**wapla, Wings apart-like protein homolog in Danio rerio**

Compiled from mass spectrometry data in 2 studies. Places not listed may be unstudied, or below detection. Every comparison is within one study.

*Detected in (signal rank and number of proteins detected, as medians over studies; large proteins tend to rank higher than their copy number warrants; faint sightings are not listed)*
PAC2 cells: #3400 of 6400 (1 study)
larva: #3400 of 6000 (1 study)

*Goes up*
day 28 (late stationary phase) vs day 4 (early exponential phase) [zebrafish PAC2 embryonic cell line cultured cells]: 1.5-fold (n=3)